## 5574348, AAEL002350-PA, Aedes aegypti

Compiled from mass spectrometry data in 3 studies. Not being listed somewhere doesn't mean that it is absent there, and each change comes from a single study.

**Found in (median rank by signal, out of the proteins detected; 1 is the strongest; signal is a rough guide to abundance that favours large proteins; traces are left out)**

- adult female [rank 130 of 450 (1 study)]
- larva [rank 180 of 860 (1 study)]
- Aag-2 cells (Aedes aegypti with Chikungunya virus) [rank 500 of 1300 (1 study)]
- Aag-2 cells [rank 570 of 1400 (1 study)]
- testis (Aedes aegypti with Wolbachia pipientis) [rank 1200 of 2400 (1 study)]

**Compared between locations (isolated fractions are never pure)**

- early embryo vs testis, in Aedes aegypti: quantified only in testis (n=3)